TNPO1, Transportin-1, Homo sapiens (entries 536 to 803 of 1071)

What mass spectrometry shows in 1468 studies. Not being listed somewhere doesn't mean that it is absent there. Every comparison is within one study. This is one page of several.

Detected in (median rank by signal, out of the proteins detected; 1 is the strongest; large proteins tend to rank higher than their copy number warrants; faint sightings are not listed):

  diffuse intrinsic pontine glioma cells  no. 740 of 2600 (1 study)
  SiHa cells (Homo sapiens with Human papillomavirus type 16)  no. 910 of 3900 (1 study)
  blastocyst  no. 1100 of 5800 (1 study)
  OVCAR-3 cells  no. 1300 of 7300 (3 studies, 860 to 1400)
  induced regulatory T cells  no. 860 of 3500 (1 study)
  limbal epithelial stem cells  no. 940 of 4100 (1 study)
  monocytes (Homo sapiens with Zika virus)  no. 780 of 2800 (1 study)
  adrenal medulla  no. 720 of 2400 (1 study)
  BeWo b30 cells  no. 930 of 4000 (1 study)
  H1975 cells  no. 800 of 3000 (1 study)
  iPSC-derived neural stem cells  no. 570 of 1500 (1 study)
  brain organoids (Homo sapiens with Oropouche virus)  no. 1100 of 5200 (1 study)
  BT-20 cells  no. 1100 of 6000 (2 studies, 1100 to 1200)
  breast tumor  no. 940 of 4100 (7 studies, 600 to 1600)
  iPSC-derived microglia  no. 1000 of 4800 (4 studies, 480 to 1300)
  skin organoid epidermis  no. 1200 of 7100 (1 study)
  proximal tubular epithelial cells  no. 1200 of 6400 (1 study)
  pericytes (Homo sapiens with Human immunodeficiency virus 1 with Severe acute respiratory syndrome coronavirus 2)  no. 1200 of 6500 (1 study)
  bronchial epithelial cells  no. 900 of 3700 (3 studies, 820 to 1100)
  HMEC-1 cells  no. 860 of 3300 (1 study)
  iPSC-derived retinal pigment epithelium  no. 1300 of 7600 (1 study)
  Huh-7 Lunet cells  no. 770 of 2700 (1 study)
  embryo  no. 520 of 1200 (1 study)
  iPSC-derived neural stem cells (Homo sapiens with Dengue virus)  no. 580 of 1500 (1 study)
  B cells  no. 800 of 2900 (3 studies, 790 to 1200)
  cardiac organoids  no. 1100 of 5200 (2 studies)
  tonsil  no. 1100 of 5000 (1 study)
  brainstem organoids  no. 830 of 3000 (1 study)
  glioblastoma tumor  no. 850 of 3100 (1 study)
  bone marrow mesenchymal stem cells  no. 960 of 4000 (3 studies, 780 to 1200)
  SUP-T1 cells  no. 790 of 2700 (2 studies, 750 to 830)
  RERF-LC-KJ cells  no. 870 of 3300 (1 study)
  MKN cells  no. 720 of 2200 (1 study)
  CD8+ T cells  no. 740 of 2400 (4 studies, 590 to 980)
  lung tumor  no. 1100 of 4700 (5 studies, 470 to 2000)
  HepAD38 cells  no. 1000 of 4400 (1 study)
  HEL cells  no. 1100 of 5500 (1 study)
  KYSE-270 cells  no. 1400 of 8300 (1 study)
  epidermis  no. 660 of 1900 (1 study)
  bone marrow reticulocytes  no. 640 of 1700 (1 study)
  nasal mucosa  no. 970 of 4000 (1 study)
  breast  no. 1200 of 5900 (3 studies, 1100 to 1400)
  AML cells  no. 1200 of 5800 (4 studies, 320 to 2400)
  SK-N-SH cells (Homo sapiens with Severe acute respiratory syndrome coronavirus 2)  no. 1100 of 4600 (1 study)
  HLE-B3 cells  no. 1100 of 4600 (1 study)
  urothelial cells  no. 1300 of 7500 (1 study)
  foreskin fibroblasts  no. 850 of 3000 (3 studies, 620 to 1100)
  NCI-H292 cells  no. 700 of 2000 (1 study)
  colorectal cancer organoids  no. 1100 of 4600 (4 studies, 380 to 1100)
  AC16 cells (Homo sapiens with Severe acute respiratory syndrome coronavirus 2)  no. 1000 of 4400 (1 study)
  EBC-1 cells  no. 1100 of 5000 (2 studies, 1000 to 1200)
  WaGa cells (Homo sapiens with Merkel cell polyomavirus)  no. 1000 of 4200 (1 study)
  iPSC-derived midbrain dopaminergic neurons  no. 1300 of 6800 (2 studies, 920 to 1700)
  1411H cells  no. 720 of 2100 (1 study)
  neurons  no. 1200 of 5800 (1 study)
  thoracic aorta  no. 1300 of 6800 (1 study)
  pericytes (Homo sapiens with Severe acute respiratory syndrome coronavirus 2)  no. 1300 of 6500 (1 study)
  brain  no. 1100 of 4900 (4 studies, 800 to 1400)
  ACH-3P cells  no. 820 of 2600 (1 study)
  Huh7 cells (Homo sapiens with Severe acute respiratory syndrome coronavirus 2)  no. 1200 of 5900 (2 studies, 1200 to 1300)
  oocytes  no. 700 of 1900 (1 study)
  Huh7 cells (Homo sapiens with SARS coronavirus)  no. 1300 of 6500 (1 study)
  iPSC-derived neural stem cells (Homo sapiens with Zika virus)  no. 620 of 1500 (1 study)
  iPSC-derived cardioids  no. 1100 of 4600 (1 study)
  colorectal tumor  no. 1000 of 4000 (5 studies, 740 to 1800)
  pancreatic tumor  no. 1200 of 5100 (4 studies, 700 to 1800)
  RD cells (Homo sapiens with Enterovirus A71)  no. 830 of 2600 (1 study)
  menstrual blood-derived mesenchymal stem cells  no. 580 of 1300 (1 study)
  exocrine pancreas  no. 1200 of 5800 (2 studies, 850 to 1600)
  pancreas  no. 1100 of 4500 (5 studies, 670 to 1600)
  NUGC cells  no. 770 of 2200 (1 study)
  HSB-2 cells  no. 940 of 3300 (1 study)
  HGEK-16 gingival keratinocytes (Homo sapiens with Aggregatibacter actinomycetemcomitans)  no. 940 of 3300 (1 study)
  platelets  no. 940 of 3300 (6 studies, 610 to 2100)
  HCT-15 cells  no. 1300 of 5900 (2 studies, 500 to 2000)
  thyroid gland  no. 1100 of 4100 (2 studies, 980 to 1200)
  intrahepatic cholangiocarcinoma cell lines  no. 860 of 2700 (1 study)
  OKF6/TERT1 cells  no. 1100 of 4100 (1 study)
  renal proximal tubular epithelial cells (Homo sapiens with BK polyomavirus)  no. 1500 of 7500 (1 study)
  heart left ventricle  no. 1100 of 4300 (4 studies, 990 to 1400)
  3D bone model  no. 980 of 3300 (1 study)
  LNCaP-abl cells  no. 730 of 1900 (1 study)
  monocytes  no. 910 of 2900 (4 studies, 800 to 1400)
  CD4+CCR6+ T cells  no. 1200 of 5000 (1 study)
  anterior lens capsule  no. 1300 of 5500 (1 study)
  temporal artery  no. 1100 of 4200 (1 study)
  OE19 cells  no. 970 of 3200 (1 study)
  renal proximal tubular epithelial cells  no. 1500 of 7500 (1 study)
  iPSC-derived skeletal muscle cells  no. 580 of 1200 (1 study)
  leukemic stem/progenitor cells  no. 1500 of 7800 (1 study)
  BPH1 cells  no. 680 of 1600 (1 study)
  MUTZ-3 cells  no. 1100 of 4200 (1 study)
  endometrial stromal cells  no. 610 of 1300 (1 study)
  MDA-MB-415 cells  no. 1100 of 4000 (1 study)
  Huh7 cells (Homo sapiens with MERS coronavirus)  no. 1400 of 6900 (1 study)
  monocyte-derived macrophages  no. 1100 of 3900 (10 studies, middle half 710 to 1600)
  myotubes  no. 870 of 2500 (3 studies, 500 to 890)
  luminal progenitor cells  no. 1300 of 5800 (1 study)
  colon mucosa  no. 1100 of 3700 (4 studies, 910 to 1600)
  reticulocytes  no. 590 of 1200 (1 study)
  kidney organoids  no. 1100 of 3800 (2 studies, 990 to 1200)
  VL-17A cells  no. 1400 of 6100 (1 study)
  PEO1 cells  no. 1400 of 6300 (1 study)
  VCaP cells  no. 1400 of 6300 (2 studies, 550 to 2200)
  umbilical cord blood  no. 810 of 2200 (1 study)
  SNU-387 cells  no. 1400 of 6300 (2 studies, 1200 to 1500)
  urothelial cells (Homo sapiens with BK polyomavirus)  no. 1500 of 7500 (1 study)
  differentiated neurons  no. 990 of 3200 (1 study)
  Merkel cell carcinoma xenograft tumor (Homo sapiens with Mus musculus)  no. 1800 of 11000 (1 study)
  pancreatic stroma  no. 1300 of 5300 (1 study)
  blood neutrophils  no. 1100 of 4000 (7 studies, 940 to 1700)
  MKN45 cells  no. 870 of 2400 (1 study)
  germinal vesicle oocytes  no. 1400 of 6000 (1 study)
  ABC-1 cells  no. 1000 of 3300 (1 study)
  pancreatic tumor epithelium  no. 1000 of 3200 (1 study)
  mural thrombus  no. 740 of 1700 (1 study)
  bile duct  no. 1200 of 4600 (1 study)
  differentiated SH-SY5Y cells  no. 650 of 1300 (1 study)
  HBLAK cells  no. 880 of 2400 (1 study)
  mobilized peripheral blood CD34+ cells  no. 1600 of 8300 (1 study)
  DAOY cells  no. 1400 of 5900 (2 studies, 520 to 2200)
  Huh7 cells (Homo sapiens with Dengue virus)  no. 770 of 1800 (1 study)
  CD3+ T cells  no. 1000 of 3100 (1 study)
  skin tumor  no. 1500 of 6500 (1 study)
  C-28/I2 cells  no. 1100 of 3800 (1 study)
  mature scar  no. 680 of 1400 (1 study)
  left atrial appendage  no. 850 of 2200 (1 study)
  liver metastasis  no. 1500 of 7000 (1 study)
  colon goblet cells  no. 1500 of 6800 (1 study)
  pancreatic neuroendocrine neoplasm  no. 1500 of 7000 (1 study)
  bone marrow  no. 1100 of 3800 (2 studies, 1100 to 1200)
  CD8+ T cell clones  no. 990 of 2800 (1 study)
  HK-2 cells  no. 1300 of 4600 (2 studies, 760 to 1800)
  cardiac microtissue  no. 1100 of 3300 (1 study)
  pancreatic islets  no. 1300 of 4700 (3 studies, 910 to 2300)
  teratoma  no. 1100 of 3400 (1 study)
  HEK293T cells (Homo sapiens with Human immunodeficiency virus 2)  no. 570 of 890 (1 study)
  naive B cells  no. 1100 of 3300 (2 studies, 1000 to 1100)
  colon  no. 1300 of 4400 (7 studies, 1100 to 1900)
  AMO-1 cells  no. 1200 of 3900 (2 studies, 1000 to 1400)
  skin-derived mast cells  no. 1200 of 4100 (1 study)
  nasal epithelium ALI culture (Homo sapiens with Severe acute respiratory syndrome coronavirus 2)  no. 1300 of 4300 (1 study)
  dermis  no. 960 of 2500 (2 studies, 730 to 1200)
  HGEK-16 gingival keratinocytes (Homo sapiens with Aggregatibacter aphrophilus with Aggregatibacter actinomycetemcomitans)  no. 1100 of 3300 (1 study)
  head and neck squamous cell carcinoma tumor  no. 1800 of 9200 (1 study)
  cardiac fibroblasts  no. 1100 of 3200 (2 studies, 780 to 1400)
  red blood cells  no. 530 of 760 (1 study)
  neutrophils  no. 1000 of 2900 (5 studies, 710 to 1900)
  trigeminal ganglion  no. 930 of 2300 (1 study)
  air-liquid interface bronchial epithelial cultures (Homo sapiens with Rhinovirus C)  no. 850 of 1900 (1 study)
  interventricular septum  no. 1400 of 5400 (1 study)
  astrocytes (Homo sapiens with Severe acute respiratory syndrome coronavirus 2)  no. 1500 of 5600 (1 study)
  WM-266-4 cells  no. 970 of 2500 (1 study)
  HGEK-16 gingival keratinocytes  no. 1100 of 3100 (1 study)
  jejunal mucosa  no. 1600 of 6400 (1 study)
  adrenal gland  no. 1600 of 6300 (3 studies, 1100 to 1800)
  monocyte-derived dendritic cells  no. 910 of 2100 (1 study)
  KM12L4a cells  no. 1500 of 5600 (1 study)
  cortical neurons  no. 920 of 2200 (1 study)
  HGEK-16 gingival keratinocytes (Homo sapiens with Aggregatibacter aphrophilus)  no. 1100 of 3300 (1 study)
  adipose tissue mast cells  no. 1100 of 3000 (1 study)
  nasal epithelium ALI culture  no. 1300 of 4300 (1 study)
  astrocytes (Homo sapiens with Human immunodeficiency virus 1 with Severe acute respiratory syndrome coronavirus 2)  no. 1500 of 5600 (1 study)
  substantia nigra  no. 1400 of 5000 (2 studies, 1100 to 1700)
  maternal-fetal contact region  no. 690 of 1200 (1 study)
  OCI-AML2 cells  no. 1400 of 5200 (2 studies, 510 to 2400)
  lung alveoli  no. 830 of 1700 (1 study)
  skin mast cells  no. 1100 of 2900 (1 study)
  KM12 cells  no. 1500 of 5500 (2 studies, 1000 to 2000)
  HK-2 cells (Homo sapiens with Severe acute respiratory syndrome coronavirus 2)  no. 1300 of 4300 (1 study)
  pancreatic ductal adenocarcinoma cells  no. 780 of 1400 (1 study)
  regulatory T cells  no. 1100 of 3100 (1 study)
  heart  no. 1300 of 4200 (3 studies, 830 to 2500)
  conventional CD4+ T cells  no. 1100 of 3000 (1 study)
  glomeruli  no. 1300 of 4000 (2 studies, 1100 to 1500)
  prostate  no. 1400 of 4700 (2 studies, 1100 to 1700)
  lens  no. 650 of 980 (1 study)
  left atrium  no. 1500 of 5300 (1 study)
  ascending colon  no. 990 of 2300 (1 study)
  transplanted colon organoids  no. 1400 of 4700 (1 study)
  occipital artery  no. 1400 of 4200 (1 study)
  urinary bladder  no. 1400 of 4600 (1 study)
  kidney  no. 1300 of 3900 (5 studies, 960 to 1800)
  AML blasts  no. 1600 of 5800 (2 studies, 730 to 2500)
  NCH82 cells  no. 1100 of 2600 (1 study)
  sperm  no. 1400 of 4000 (7 studies, 700 to 2400)
  Huh7 cells (Homo sapiens with Poliovirus)  no. 900 of 1800 (1 study)
  visceral adipose tissue  no. 1000 of 2400 (2 studies)
  fibroblastic foci  no. 960 of 2000 (2 studies, 640 to 1300)
  mitral valve  no. 1200 of 3000 (1 study)
  endometrium  no. 1400 of 4000 (1 study)
  blood platelets  no. 1100 of 2600 (4 studies, 320 to 1400)
  placenta  no. 980 of 2100 (2 studies, 520 to 1400)
  retina  no. 1400 of 4100 (2 studies, 990 to 1800)
  HCC1937 cells  no. 1400 of 4100 (1 study)
  MD55A3 cells  no. 1900 of 7700 (1 study)
  colon submucosa/wall  no. 1200 of 3000 (1 study)
  skin  no. 1300 of 3400 (10 studies, middle half 1000 to 1700)
  infrarenal aorta  no. 1100 of 2300 (1 study)
  synovial membrane  no. 1800 of 7000 (1 study)
  right atrial appendage  no. 1400 of 3900 (1 study)
  CuFi-5 cells  no. 1300 of 3700 (1 study)
  NUGC-4 cells  no. 1100 of 2300 (1 study)
  left ventricle  no. 1600 of 5000 (5 studies, 850 to 1600)
  white matter  no. 1300 of 3600 (3 studies, 740 to 1400)
  HFF cells infected with parasites (Toxoplasma gondii with Homo sapiens)  no. 1400 of 4000 (1 study)
  temporal cortex  no. 1500 of 4800 (2 studies, 990 to 2100)
  liver  no. 1500 of 4700 (19 studies, middle half 1300 to 2000)
  right atrium  no. 1600 of 5200 (2 studies, 1500 to 1700)
  HCA2 fibroblasts  no. 990 of 2000 (1 study)
  glomerulus  no. 960 of 1900 (3 studies, 890 to 1000)
  epidermis of skin equivalent  no. 1400 of 3700 (1 study)
  right ventricle myocardium  no. 1200 of 2600 (1 study)
  kidney cortex  no. 1300 of 3100 (3 studies, 240 to 1300)
  olfactory bulb  no. 1200 of 3000 (2 studies, 1200 to 1300)
  bone marrow leukemic blasts  no. 1100 of 2200 (1 study)
  mesangial cells  no. 1900 of 6800 (1 study)
  gingival epithelial cells  no. 760 of 1100 (1 study)
  ileum  no. 1400 of 3500 (1 study)
  pancreatic tumor stroma  no. 1000 of 1900 (1 study)
  exocrine pancreas parenchyma  no. 1100 of 2500 (1 study)
  microglia  no. 2000 of 7200 (1 study)
  honeycomb cyst airway  no. 1400 of 3500 (1 study)
  lung  no. 1400 of 3400 (9 studies, middle half 920 to 1500)
  chorionic villi  no. 910 of 1500 (1 study)
  HepaRG cells  no. 1100 of 2200 (3 studies, 1100 to 1200)
  left ventricle myocardium  no. 1200 of 2700 (2 studies, 1000 to 1500)
  MDA-MB-435 cells  no. 1100 of 2000 (1 study)
  primary hepatocytes  no. 1800 of 5400 (2 studies, 1700 to 1800)
  choroid plexus organoids  no. 1900 of 6300 (1 study)
  breast cell lines  no. 1200 of 2300 (1 study)
  vertebra  no. 1800 of 5700 (1 study)
  subcutaneous adipose tissue  no. 1300 of 3100 (4 studies, 1000 to 1800)
  appendix  no. 1100 of 2000 (1 study)
  prefrontal cortex  no. 2300 of 8500 (1 study)
  macrophages  no. 1500 of 3600 (2 studies, 1200 to 1800)
  brainstem  no. 1600 of 4000 (1 study)
  sputum  no. 1300 of 2600 (1 study)
  tumor  no. 2000 of 6200 (1 study)
  hepatocyte spheroids  no. 1400 of 3200 (3 studies, 1300 to 1700)
  jejunal enterocytes  no. 2000 of 6200 (1 study)
  alveolar type 2 epithelial cells  no. 1300 of 2600 (1 study)
  cultured adipocytes  no. 2000 of 6000 (1 study)
  liver spheroids  no. 2000 of 5900 (1 study)
  oral squamous cell carcinoma  no. 1800 of 4600 (1 study)
  proximal colon  no. 1000 of 1600 (1 study)
  distal colon  no. 1000 of 1600 (1 study)
  gingival crevicular fluid (Homo sapiens with microbial community)  no. 1300 of 2500 (1 study)
  olfactory mucosa  no. 1500 of 3300 (1 study)
  hepatocytes  no. 1700 of 4100 (7 studies, 1400 to 2300)
  myocardium  no. 1400 of 2800 (1 study)
  prostate cancer organoids  no. 2200 of 7100 (1 study)
  OMM2.3 cells  no. 1500 of 3300 (1 study)
  temporal lobe  no. 1700 of 3800 (1 study)
  K029A cells  no. 2200 of 6600 (1 study)
  esophageal epithelium  no. 1400 of 2500 (1 study)
  parietal cortex  no. 1700 of 3700 (1 study)
  uterine fluid  no. 1400 of 2400 (1 study)
  cartilage chondrocytes  no. 1500 of 3100 (1 study)
  CHP-212 cells  no. 1200 of 1900 (1 study)
  aortic valve  no. 1700 of 3800 (1 study)
  colorectal adenoma  no. 2000 of 5200 (2 studies, 1700 to 2300)
  intestinal organoid monolayers (Homo sapiens with microbial community)  no. 2200 of 6300 (1 study)
  occipital cortex  no. 1700 of 3800 (1 study)
  meninges  no. 1400 of 2400 (1 study)
  skeletal muscle  no. 1600 of 3100 (8 studies, middle half 1400 to 1900)
  skull  no. 2000 of 5100 (1 study)
  cerebral cortex  no. 2100 of 5500 (5 studies, 1600 to 2600)